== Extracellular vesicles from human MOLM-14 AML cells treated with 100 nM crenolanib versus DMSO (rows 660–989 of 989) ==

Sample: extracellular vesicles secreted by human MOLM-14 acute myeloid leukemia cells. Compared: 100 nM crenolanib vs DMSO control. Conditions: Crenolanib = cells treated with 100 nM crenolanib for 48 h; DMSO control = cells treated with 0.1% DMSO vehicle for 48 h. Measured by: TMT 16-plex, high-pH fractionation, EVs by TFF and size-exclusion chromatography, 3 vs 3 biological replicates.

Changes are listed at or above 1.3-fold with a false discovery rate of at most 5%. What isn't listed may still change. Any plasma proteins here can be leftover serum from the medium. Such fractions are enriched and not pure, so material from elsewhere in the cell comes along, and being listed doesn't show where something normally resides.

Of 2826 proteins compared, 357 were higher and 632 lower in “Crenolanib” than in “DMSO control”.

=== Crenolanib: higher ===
symbol,accession,description,fold change,replicates agreeing
ADD3,Q9UEY8,Gamma-adducin,1.3×,3/3
MDH1,P40925,"Malate dehydrogenase, cytoplasmic",1.3×,3/3
ACAP2,Q15057,"Arf-GAP with coiled-coil, ANK repeat and PH domain-containing protein 2",1.3×,3/3
G6PD,P11413,Glucose-6-phosphate 1-dehydrogenase,1.3×,3/3
XPO7,Q9UIA9,Exportin-7,1.3×,3/3
SCFD1,Q8WVM8,Sec1 family domain-containing protein 1,1.3×,3/3
NME2,P22392,Nucleoside diphosphate kinase B,1.3×,3/3
ALYREF,Q86V81,THO complex subunit 4,1.3×,3/3
RNF123,Q5XPI4,E3 ubiquitin-protein ligase RNF123,1.3×,3/3
PACSIN2,Q9UNF0,Protein kinase C and casein kinase substrate in neurons protein 2,1.3×,3/3
SMC3,Q9UQE7,Structural maintenance of chromosomes protein 3,1.3×,3/3
RPL23A,P62750,Large ribosomal subunit protein uL23,1.3×,3/3
DNAJC9,Q8WXX5,DnaJ homolog subfamily C member 9,1.3×,3/3
NAPRT,Q6XQN6,Nicotinate phosphoribosyltransferase,1.3×,3/3
DDX1,Q92499,ATP-dependent RNA helicase DDX1,1.3×,3/3
DNPH1,O43598,5-hydroxymethyl-dUMP N-hydrolase,1.3×,3/3
AHCY,P23526,Adenosylhomocysteinase,1.3×,3/3
IDH1,O75874,Isocitrate dehydrogenase [NADP] cytoplasmic,1.3×,3/3
ASL,P04424,Argininosuccinate lyase,1.3×,3/3
NAPA,P54920,Alpha-soluble NSF attachment protein,1.3×,3/3
GMDS,O60547,"GDP-mannose 4,6 dehydratase",1.3×,3/3
LAMTOR3,Q9UHA4,Ragulator complex protein LAMTOR3,1.3×,3/3
RUVBL2,Q9Y230,RuvB-like 2,1.3×,3/3
RAB1B,Q9H0U4,Ras-related protein Rab-1B,1.3×,3/3
PAPSS1,O43252,Bifunctional 3'-phosphoadenosine 5'-phosphosulfate synthase 1,1.3×,3/3
DDX17,Q92841,Probable ATP-dependent RNA helicase DDX17,1.3×,3/3
ASAH1,Q13510,Acid ceramidase,1.3×,3/3
YTHDF2,Q9Y5A9,YTH domain-containing family protein 2,1.3×,3/3

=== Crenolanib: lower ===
symbol,accession,name,fold change,replicates agreeing
HADHA,P40939,"Trifunctional enzyme subunit alpha, mitochondrial",1.7×,3/3
SPAST,Q9UBP0,Spastin,1.7×,3/3
SLC39A6,Q13433,Zinc transporter ZIP6,1.7×,3/3
PDPK1/PDPK2P,O15530,3-phosphoinositide-dependent protein kinase 1,1.7×,3/3
SLC43A3,Q8NBI5,Equilibrative nucleobase transporter 1,1.7×,3/3
VAV1,P15498,Proto-oncogene vav,1.7×,3/3
RPL26/RPL26L1,P61254,Large ribosomal subunit protein uL24,1.7×,3/3
GRWD1,Q9BQ67,Glutamate-rich WD repeat-containing protein 1,1.7×,3/3
SERINC3,Q13530,Serine incorporator 3,1.7×,3/3
JAK1,P23458,Tyrosine-protein kinase JAK1,1.7×,3/3
PPP2R3B/PPP2R3A,Q9Y5P8,Serine/threonine-protein phosphatase 2A regulatory subunit B'' subunit beta,1.6×,3/3
HYCC1,Q9BYI3,Hyccin,1.6×,3/3
FZD2,Q14332,Frizzled-2,1.6×,3/3
NUCB2,P80303,Nucleobindin-2,1.6×,3/3
STX11,O75558,Syntaxin-11,1.6×,3/3
SERINC1,Q9NRX5,Serine incorporator 1,1.6×,3/3
CSNK1A1/CSNK1A1L,P48729,Casein kinase I isoform alpha,1.6×,3/3
KIDINS220,Q9ULH0,Kinase D-interacting substrate of 220 kDa,1.6×,3/3
RFTN1,Q14699,Raftlin,1.6×,3/3
NEDD4L,Q96PU5,E3 ubiquitin-protein ligase NEDD4-like,1.6×,3/3
DNAJA2,O60884,DnaJ homolog subfamily A member 2,1.6×,3/3
NCK2,O43639,Cytoplasmic protein NCK2,1.6×,3/3
CYTH1/CYTH2,Q15438,Cytohesin-1,1.6×,3/3
STMN1,P16949,Stathmin,1.6×,3/3
SSBP1,Q04837,"Single-stranded DNA-binding protein, mitochondrial",1.6×,3/3
TUBA1C,Q9BQE3,Tubulin alpha-1C chain,1.6×,3/3
VPS4A,Q9UN37,Vacuolar protein sorting-associated protein 4A,1.6×,3/3
TNS3/TNS1/TNS2,Q68CZ2,Tensin-3,1.6×,3/3
TM9SF3,Q9HD45,Transmembrane 9 superfamily member 3,1.6×,3/3
CLASP1,Q7Z460,CLIP-associating protein 1,1.6×,3/3
MAD2L1,Q13257,Mitotic spindle assembly checkpoint protein MAD2A,1.6×,3/3
STK25,O00506,Serine/threonine-protein kinase 25,1.6×,3/3
ARHGEF2,Q92974,Rho guanine nucleotide exchange factor 2,1.6×,3/3
SEPTIN7,Q16181,Septin-7,1.6×,3/3
GTPBP4,Q9BZE4,GTP-binding protein 4,1.6×,3/3
EIF4G2,P78344,Eukaryotic translation initiation factor 4 gamma 2,1.6×,3/3
IGF2R,P11717,Cation-independent mannose-6-phosphate receptor,1.6×,3/3
SRPK1,Q96SB4,SRSF protein kinase 1,1.6×,3/3
CD44,P16070,CD44 antigen,1.6×,3/3
VPS37A,Q8NEZ2,Vacuolar protein sorting-associated protein 37A,1.6×,3/3
AACS,Q86V21,Acetoacetyl-CoA synthetase,1.6×,3/3
EHD4,Q9H223,EH domain-containing protein 4,1.6×,3/3
SNTB1,Q13884,Beta-1-syntrophin,1.6×,3/3
PPP1R16B,Q96T49,Protein phosphatase 1 regulatory inhibitor subunit 16B,1.6×,3/3
CAPN7,Q9Y6W3,Calpain-7,1.6×,3/3
PMVK,Q15126,Phosphomevalonate kinase,1.6×,3/3
LSS,P48449,Lanosterol synthase,1.6×,3/3
COLGALT1,Q8NBJ5,Procollagen galactosyltransferase 1,1.6×,3/3
SLC7A1,P30825,High affinity cationic amino acid transporter 1,1.6×,3/3
LASP1,Q14847,LIM and SH3 domain protein 1,1.6×,3/3
ELMO2,Q96JJ3,Engulfment and cell motility protein 2,1.6×,3/3
RPL35A,P18077,Large ribosomal subunit protein eL33,1.6×,3/3
PTPRJ,Q12913,Receptor-type tyrosine-protein phosphatase eta,1.6×,3/3
BTK,Q06187,Tyrosine-protein kinase BTK,1.6×,3/3
RPS24,P62847,Small ribosomal subunit protein eS24,1.6×,3/3
STK26,Q9P289,Serine/threonine-protein kinase 26,1.6×,3/3
DNAJC7,Q99615,DnaJ homolog subfamily C member 7,1.6×,3/3
PPP2R1B,P30154,Serine/threonine-protein phosphatase 2A 65 kDa regulatory subunit A beta isoform,1.6×,3/3
SNTB2,Q13425,Beta-2-syntrophin,1.6×,3/3
DNAJB6/DNAJB3,O75190,DnaJ homolog subfamily B member 6,1.6×,3/3
DGKZ,Q13574,Diacylglycerol kinase zeta,1.6×,3/3
SEPTIN2,Q15019,Septin-2,1.6×,3/3
AGTRAP,Q6RW13,Type-1 angiotensin II receptor-associated protein,1.6×,3/3
SLC20A2,Q08357,Sodium-dependent phosphate transporter 2,1.6×,3/3
EFR3A,Q14156,Protein EFR3 homolog A,1.6×,3/3
CD180,Q99467,CD180 antigen,1.6×,3/3
TRMT112,Q9UI30,Multifunctional methyltransferase subunit TRM112-like protein,1.6×,3/3
CDK2,P24941,Cyclin-dependent kinase 2,1.6×,3/3
MYCBP2,O75592,E3 ubiquitin-protein ligase MYCBP2,1.6×,3/3
CSK,P41240,Tyrosine-protein kinase CSK,1.6×,3/3
RNF213,Q63HN8,E3 ubiquitin-protein ligase RNF213,1.6×,3/3
PALM2AKAP2,Q9Y2D5,PALM2-AKAP2 fusion protein,1.6×,3/3
HSPD1,P10809,"60 kDa heat shock protein, mitochondrial",1.6×,3/3
UQCRC2,P22695,"Cytochrome b-c1 complex subunit 2, mitochondrial",1.6×,3/3
SEPTIN11,Q9NVA2,Septin-11,1.6×,3/3
PRKDC,P78527,DNA-dependent protein kinase catalytic subunit,1.6×,3/3
MBNL1/MBNL2,Q9NR56,Muscleblind-like protein 1,1.6×,3/3
VDAC3,Q9Y277,Non-selective voltage-gated ion channel VDAC3,1.6×,3/3
LAMB1,P07942,Laminin subunit beta-1,1.6×,3/3
KPNA4,O00629,Importin subunit alpha-3,1.6×,3/3
RPL19,P84098,Large ribosomal subunit protein eL19,1.6×,3/3
MYL12A/MYL12B/MYL9,P19105,Myosin regulatory light chain 12A,1.6×,3/3
ATP5F1A,P25705,"ATP synthase F(1) complex subunit alpha, mitochondrial",1.6×,3/3
CHMP2A,O43633,Charged multivesicular body protein 2a,1.6×,3/3
SEPTIN6,Q14141,Septin-6,1.5×,3/3
IST1,P53990,IST1 homolog,1.5×,3/3
HSPE1,P61604,"10 kDa heat shock protein, mitochondrial",1.5×,3/3
PPP1R9B,Q96SB3,Neurabin-2,1.5×,3/3
CTSG,P08311,Cathepsin G,1.5×,3/3
PABPC1,P11940,Polyadenylate-binding protein 1,1.5×,3/3
CARD9,Q9H257,Caspase recruitment domain-containing protein 9,1.5×,3/3
SLC12A9,Q9BXP2,Solute carrier family 12 member 9,1.5×,3/3
PPIB,P23284,Peptidyl-prolyl cis-trans isomerase B,1.5×,3/3
KPNA2,P52292,Importin subunit alpha-1,1.5×,3/3
USP13,Q92995,Ubiquitin carboxyl-terminal hydrolase 13,1.5×,3/3
DOCK2,Q92608,Dedicator of cytokinesis protein 2,1.5×,3/3
SLC4A7,Q9Y6M7,Sodium bicarbonate cotransporter 3,1.5×,3/3
RPL27,P61353,Large ribosomal subunit protein eL27,1.5×,3/3
TUBA1B,P68363,Tubulin alpha-1B chain,1.5×,3/3
GRK6/GRK5,P43250,G protein-coupled receptor kinase 6,1.5×,3/3
P2RY2,P41231,P2Y purinoceptor 2,1.5×,3/3
BDH2,Q9BUT1,Dehydrogenase/reductase SDR family member 6,1.5×,3/3
TMEM230,Q96A57,Transmembrane protein 230,1.5×,3/3
TTYH2,Q9BSA4,Protein tweety homolog 2,1.5×,3/3
PPP1CB,P62140,Serine/threonine-protein phosphatase PP1-beta catalytic subunit,1.5×,3/3
VTA1,Q9NP79,Vacuolar protein sorting-associated protein VTA1 homolog,1.5×,3/3
OARD1,Q9Y530,ADP-ribose glycohydrolase OARD1,1.5×,3/3
CD300A,Q9UGN4,CMRF35-like molecule 8,1.5×,3/3
ATP6V0D1,P61421,V-type proton ATPase subunit d 1,1.5×,3/3
DDX20,Q9UHI6,Probable ATP-dependent RNA helicase DDX20,1.5×,3/3
NDUFS3,O75489,"NADH dehydrogenase [ubiquinone] iron-sulfur protein 3, mitochondrial",1.5×,3/3
IDH2,P48735,"Isocitrate dehydrogenase [NADP], mitochondrial",1.5×,3/3
BAG2,O95816,BAG family molecular chaperone regulator 2,1.5×,3/3
HLA-B,P01889,"HLA class I histocompatibility antigen, B alpha chain",1.5×,3/3
RAB13,P51153,Ras-related protein Rab-13,1.5×,3/3
ACACA,Q13085,Acetyl-CoA carboxylase 1,1.5×,3/3
ARF6,P62330,ADP-ribosylation factor 6,1.5×,3/3
CNN2,Q99439,Calponin-2,1.5×,3/3
HSPH1,Q92598,Heat shock protein 105 kDa,1.5×,3/3
RPL23,P62829,Large ribosomal subunit protein uL14,1.5×,3/3
CAD,P27708,Multifunctional protein CAD,1.5×,3/3
EIF4A1,P60842,Eukaryotic initiation factor 4A-I,1.5×,3/3
CHMP3,Q9Y3E7,Charged multivesicular body protein 3,1.5×,3/3
HDLBP,Q00341,Vigilin,1.5×,3/3
ZYX,Q15942,Zyxin,1.5×,3/3
TMEM192,Q8IY95,Transmembrane protein 192,1.5×,3/3
CFD,P00746,Complement factor D,1.5×,3/3
RGS14,O43566,Regulator of G-protein signaling 14,1.5×,3/3
DNAJB11,Q9UBS4,DnaJ homolog subfamily B member 11,1.5×,3/3
RPL37A,P61513,Large ribosomal subunit protein eL43,1.5×,3/3
ACADM,P11310,"Medium-chain specific acyl-CoA dehydrogenase, mitochondrial",1.5×,3/3
PDCD10,Q9BUL8,Programmed cell death protein 10,1.5×,3/3
GRK2,P25098,Beta-adrenergic receptor kinase 1,1.5×,3/3
HDAC6,Q9UBN7,Protein deacetylase HDAC6,1.5×,3/3
TUBB4B,P68371,Tubulin beta-4B chain,1.5×,3/3
CIB1,Q99828,Calcium and integrin-binding protein 1,1.5×,3/3
FAM107B,Q9H098,Protein FAM107B,1.5×,3/3
CS,O75390,"Citrate synthase, mitochondrial",1.5×,3/3
RFC3,P40938,Replication factor C subunit 3,1.5×,3/3
ZDHHC5,Q9C0B5,Palmitoyltransferase ZDHHC5,1.5×,3/3
SH3BGRL3,Q9H299,SH3 domain-binding glutamic acid-rich-like protein 3,1.5×,3/3
RPS6KA1,Q15418,Ribosomal protein S6 kinase alpha-1,1.5×,3/3
P4HA1,P13674,Prolyl 4-hydroxylase subunit alpha-1,1.5×,3/3
ATP5F1B,P06576,"ATP synthase F(1) complex subunit beta, mitochondrial",1.5×,3/3
MARK2/MARK3,Q7KZI7,Serine/threonine-protein kinase MARK2,1.5×,3/3
LILRB4,Q8NHJ6,Leukocyte immunoglobulin-like receptor subfamily B member 4,1.5×,3/3
SNX27,Q96L92,Sorting nexin-27,1.5×,3/3
STK10,O94804,Serine/threonine-protein kinase 10,1.5×,3/3
BMP1/TLL2,P13497,Bone morphogenetic protein 1,1.5×,3/3
SHMT2,P34897,"Serine hydroxymethyltransferase, mitochondrial",1.5×,3/3
EPS15L1,Q9UBC2,Epidermal growth factor receptor substrate 15-like 1,1.5×,3/3
PPP3R1,P63098,Calcineurin subunit B type 1,1.5×,3/3
NUP107,P57740,Nuclear pore complex protein Nup107,1.5×,3/3
SLC5A3,P53794,Sodium/myo-inositol cotransporter,1.5×,3/3
RFC4,P35249,Replication factor C subunit 4,1.5×,3/3
ARHGAP18,Q8N392,Rho GTPase-activating protein 18,1.5×,3/3
CLTA,P09496,Clathrin light chain A,1.5×,3/3
PIK3AP1,Q6ZUJ8,Phosphoinositide 3-kinase adapter protein 1,1.5×,3/3
PDCD6IP,Q8WUM4,Programmed cell death 6-interacting protein,1.5×,3/3
LAMP1,P11279,Lysosome-associated membrane glycoprotein 1,1.5×,3/3
EIF4G1,Q04637,Eukaryotic translation initiation factor 4 gamma 1,1.4×,3/3
RASAL3,Q86YV0,RAS protein activator like-3,1.4×,3/3
QSOX1,O00391,Sulfhydryl oxidase 1,1.4×,3/3
PLEK,P08567,Pleckstrin,1.4×,3/3
JAK2,O60674,Tyrosine-protein kinase JAK2,1.4×,3/3
STX7,O15400,Syntaxin-7,1.4×,3/3
LAMP5,Q9UJQ1,Lysosome-associated membrane glycoprotein 5,1.4×,3/3
PI4K2A,Q9BTU6,Phosphatidylinositol 4-kinase type 2-alpha,1.4×,3/3
SLC43A1,O75387,Large neutral amino acids transporter small subunit 3,1.4×,3/3
THADA,Q6YHU6,tRNA (32-2'-O)-methyltransferase regulator THADA,1.4×,3/3
CLUH,O75153,Clustered mitochondria protein homolog,1.4×,3/3
DIP2A,Q14689,Disco-interacting protein 2 homolog A,1.4×,3/3
PTGES3,Q15185,Prostaglandin E synthase 3,1.4×,3/3
STAM2,O75886,Signal transducing adapter molecule 2,1.4×,3/3
PIP5K1A/PIPSL,Q99755,Phosphatidylinositol 4-phosphate 5-kinase type-1 alpha,1.4×,3/3
CD9,P21926,CD9 antigen,1.4×,3/3
HLA-C,P10321,"HLA class I histocompatibility antigen, C alpha chain",1.4×,3/3
GSK3B,P49841,Glycogen synthase kinase-3 beta,1.4×,3/3
RIPK1,Q13546,Receptor-interacting serine/threonine-protein kinase 1,1.4×,3/3
PPP3CA,Q08209,Protein phosphatase 3 catalytic subunit alpha,1.4×,3/3
APOBEC3C,Q9NRW3,DNA dC->dU-editing enzyme APOBEC-3C,1.4×,3/3
EXOC5,O00471,Exocyst complex component 5,1.4×,3/3
RASA1,P20936,Ras GTPase-activating protein 1,1.4×,3/3
ATP11A,P98196,Phospholipid-transporting ATPase IH,1.4×,3/3
VPS4B,O75351,Vacuolar protein sorting-associated protein 4B,1.4×,3/3
PTGFRN,Q9P2B2,Prostaglandin F2 receptor negative regulator,1.4×,3/3
IRS2,Q9Y4H2,Insulin receptor substrate 2,1.4×,3/3
FCGR1A/FCGR1BP,P12314,High affinity immunoglobulin gamma Fc receptor I,1.4×,3/3
NDUFB6,O95139,NADH dehydrogenase [ubiquinone] 1 beta subcomplex subunit 6,1.4×,3/3
PSMD9,O00233,26S proteasome non-ATPase regulatory subunit 9,1.4×,3/3
GNA15,P30679,Guanine nucleotide-binding protein subunit alpha-15,1.4×,3/3
ITGAX,P20702,Integrin alpha-X,1.4×,3/3
PRKCD,Q05655,Protein kinase C delta type,1.4×,3/3
HSPA8,P11142,Heat shock cognate 71 kDa protein,1.4×,3/3
RGS19,P49795,Regulator of G-protein signaling 19,1.4×,3/3
ENG,P17813,Endoglin,1.4×,3/3
HM13,Q8TCT9,Signal peptide peptidase,1.4×,3/3
BIRC6,Q9NR09,Dual E2 ubiquitin-conjugating enzyme/E3 ubiquitin-protein ligase BIRC6,1.4×,3/3
CSRP1,P21291,Cysteine and glycine-rich protein 1,1.4×,3/3
ITGAM,P11215,Integrin alpha-M,1.4×,3/3
IPO4,Q8TEX9,Importin-4,1.4×,3/3
NUP54,Q7Z3B4,Nucleoporin p54,1.4×,3/3
RPL30,P62888,Large ribosomal subunit protein eL30,1.4×,3/3
PLEKHA2,Q9HB19,Pleckstrin homology domain-containing family A member 2,1.4×,3/3
NOTCH1,P46531,Neurogenic locus notch homolog protein 1,1.4×,3/3
MYH14,Q7Z406,Myosin-14,1.4×,3/3
SNX17,Q15036,Sorting nexin-17,1.4×,3/3
IQGAP1,P46940,Ras GTPase-activating-like protein IQGAP1,1.4×,3/3
ERCC6L,Q2NKX8,DNA excision repair protein ERCC-6-like,1.4×,3/3
CHMP4A,Q9BY43,Charged multivesicular body protein 4a,1.4×,3/3
BAG5,Q9UL15,BAG family molecular chaperone regulator 5,1.4×,3/3
PHKA2,P46019,"Phosphorylase b kinase regulatory subunit alpha, liver isoform",1.4×,3/3
CA2,P00918,Carbonic anhydrase 2,1.4×,3/3
TESC,Q96BS2,Calcineurin B homologous protein 3,1.4×,3/3
NUP88,Q99567,Nuclear pore complex protein Nup88,1.4×,3/3
DOK3,Q7L591,Docking protein 3,1.4×,3/3
RPS4X,P62701,"Small ribosomal subunit protein eS4, X isoform",1.4×,3/3
FBXW11/BTRC,Q9UKB1,F-box/WD repeat-containing protein 11,1.4×,3/3
TMEM50A,O95807,Transmembrane protein 50A,1.4×,3/3
BROX,Q5VW32,BRO1 domain-containing protein BROX,1.4×,3/3
NCF4,Q15080,Neutrophil cytosol factor 4,1.4×,3/3
SELPLG,Q14242,P-selectin glycoprotein ligand 1,1.4×,3/3
AHCYL1/AHCYL2,O43865,S-adenosylhomocysteine hydrolase-like protein 1,1.4×,3/3
EXOC8,Q8IYI6,Exocyst complex component 8,1.4×,3/3
CLASP2,O75122,CLIP-associating protein 2,1.4×,3/3
TBC1D10A,Q9BXI6,TBC1 domain family member 10A,1.4×,3/3
HLA-DRA,P01903,"HLA class II histocompatibility antigen, DR alpha chain",1.4×,3/3
DNAJB1,P25685,DnaJ homolog subfamily B member 1,1.4×,3/3
MGAT1,P26572,"Alpha-1,3-mannosyl-glycoprotein 2-beta-N-acetylglucosaminyltransferase",1.4×,3/3
RHBDF2,Q6PJF5,Inactive rhomboid protein 2,1.4×,3/3
SEC23IP,Q9Y6Y8,SEC23-interacting protein,1.4×,3/3
SLC26A6,Q9BXS9,Solute carrier family 26 member 6,1.4×,3/3
PLOD1,Q02809,"Procollagen-lysine,2-oxoglutarate 5-dioxygenase 1",1.4×,3/3
HIP1,O00291,Huntingtin-interacting protein 1,1.4×,3/3
RRM1,P23921,Ribonucleoside-diphosphate reductase large subunit,1.4×,3/3
ARFGEF1/ARFGEF2,Q9Y6D6,Brefeldin A-inhibited guanine nucleotide-exchange protein 1,1.4×,3/3
ARAF,P10398,Serine/threonine-protein kinase A-Raf,1.4×,3/3
GAK,O14976,Cyclin-G-associated kinase,1.4×,3/3
TAX1BP3,O14907,Tax1-binding protein 3,1.4×,3/3
ABCF3,Q9NUQ8,ATP-binding cassette sub-family F member 3,1.4×,3/3
PTK2B,Q14289,Protein-tyrosine kinase 2-beta,1.4×,3/3
TMEM50B,P56557,Transmembrane protein 50B,1.4×,3/3
TSPAN32,Q96QS1,Tetraspanin-32,1.4×,3/3
CLDND1,Q9NY35,Claudin domain-containing protein 1,1.4×,3/3
MYADM,Q96S97,Myeloid-associated differentiation marker,1.4×,3/3
NID1,P14543,Nidogen-1,1.4×,3/3
CKAP5,Q14008,Cytoskeleton-associated protein 5,1.4×,3/3
REEP5,Q00765,Receptor expression-enhancing protein 5,1.4×,3/3
STAMBP,O95630,STAM-binding protein,1.4×,3/3
PABPC4,Q13310,Polyadenylate-binding protein 4,1.4×,3/3
RNASEL,Q05823,2-5A-dependent ribonuclease,1.4×,3/3
COL9A1,P20849,Collagen alpha-1(IX) chain,1.4×,3/3
AQP1,P29972,Aquaporin-1,1.3×,3/3
G3BP2,Q9UN86,Ras GTPase-activating protein-binding protein 2,1.3×,3/3
NUP93,Q8N1F7,Nuclear pore complex protein Nup93,1.3×,3/3
PPP1CA,P62136,Serine/threonine-protein phosphatase PP1-alpha catalytic subunit,1.3×,3/3
ETFB,P38117,Electron transfer flavoprotein subunit beta,1.3×,3/3
GTPBP1,O00178,GTP-binding protein 1,1.3×,3/3
HBS1L,Q9Y450,HBS1-like protein,1.3×,3/3
STAU2,Q9NUL3,Double-stranded RNA-binding protein Staufen homolog 2,1.3×,3/3
PLCG1,P19174,"1-phosphatidylinositol 4,5-bisphosphate phosphodiesterase gamma-1",1.3×,3/3
YBX1,P67809,Y-box-binding protein 1,1.3×,3/3
GCN1,Q92616,Stalled ribosome sensor GCN1,1.3×,3/3
EXOC7,Q9UPT5,Exocyst complex component 7,1.3×,3/3
INSR,P06213,Insulin receptor,1.3×,3/3
LAMP2,P13473,Lysosome-associated membrane glycoprotein 2,1.3×,3/3
TMEM87A,Q8NBN3,Transmembrane protein 87A,1.3×,3/3
TSPAN14,Q8NG11,Tetraspanin-14,1.3×,3/3
TAOK1,Q7L7X3,Serine/threonine-protein kinase TAO1,1.3×,3/3
PLOD3,O60568,Multifunctional procollagen lysine hydroxylase and glycosyltransferase LH3,1.3×,3/3
TBC1D5,Q92609,TBC1 domain family member 5,1.3×,3/3
KPNA6/KPNA5,O60684,Importin subunit alpha-7,1.3×,3/3
ACSL3,O95573,Fatty acid CoA ligase Acsl3,1.3×,3/3
SLC5A6,Q9Y289,Sodium-dependent multivitamin transporter,1.3×,3/3
RRP12,Q5JTH9,RRP12-like protein,1.3×,3/3
ABCF1,Q8NE71,ATP-binding cassette sub-family F member 1,1.3×,3/3
ATRN/ATRNL1,O75882,Attractin,1.3×,3/3
SLC39A10,Q9ULF5,Zinc transporter ZIP10,1.3×,3/3
DAGLB,Q8NCG7,Diacylglycerol lipase-beta,1.3×,3/3
PALS2,Q9NZW5,Protein PALS2,1.3×,3/3
HOOK3,Q86VS8,Protein Hook homolog 3,1.3×,3/3
MPP1,Q00013,55 kDa erythrocyte membrane protein,1.3×,3/3
VAV3,Q9UKW4,Guanine nucleotide exchange factor VAV3,1.3×,3/3
CORO7,P57737,Coronin-7,1.3×,3/3
PLA2G4A,P47712,Cytosolic phospholipase A2,1.3×,3/3
GSTK1,Q9Y2Q3,Glutathione S-transferase kappa 1,1.3×,3/3
MTOR,P42345,Serine/threonine-protein kinase mTOR,1.3×,3/3
HSPA9,P38646,"Stress-70 protein, mitochondrial",1.3×,3/3
TRIM16,O95361,Tripartite motif-containing protein 16,1.3×,3/3
DECR1,Q16698,"2,4-dienoyl-CoA reductase [(3E)-enoyl-CoA-producing], mitochondrial",1.3×,3/3
RPL35,P42766,Large ribosomal subunit protein uL29,1.3×,3/3
MOGS,Q13724,Mannosyl-oligosaccharide glucosidase,1.3×,3/3
PDCD6,O75340,Programmed cell death protein 6,1.3×,3/3
SIRPA,P78324,Tyrosine-protein phosphatase non-receptor type substrate 1,1.3×,3/3
METTL13,Q8N6R0,eEF1A lysine and N-terminal methyltransferase,1.3×,3/3
EXOSC10,Q01780,Exosome complex component 10,1.3×,3/3
PPP3CC,P48454,Serine/threonine-protein phosphatase 2B catalytic subunit gamma isoform,1.3×,3/3
LLGL1,Q15334,Lethal(2) giant larvae protein homolog 1,1.3×,3/3
VAMP8,Q9BV40,Vesicle-associated membrane protein 8,1.3×,3/3
KIF15,Q9NS87,Kinesin-like protein KIF15,1.3×,3/3
UBTD2/UBTD1,Q8WUN7,Ubiquitin domain-containing protein 2,1.3×,3/3
PPP1CC,P36873,Serine/threonine-protein phosphatase PP1-gamma catalytic subunit,1.3×,3/3